HNRNPAB – Heteroous nuclear ribonucleoprotein A/B, Felis catus

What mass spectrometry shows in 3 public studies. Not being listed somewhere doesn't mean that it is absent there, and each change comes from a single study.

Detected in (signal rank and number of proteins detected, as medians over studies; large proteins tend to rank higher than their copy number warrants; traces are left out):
- oocytes [rank 320 of 3200 (1 study)]
- connective tissue [rank 690 of 1800 (1 study)]
- renal cortex [rank 1300 of 2600 (1 study)]
- renal medulla [rank 1400 of 2400 (1 study)]
- skeletal muscle [rank 1400 of 2100 (1 study)]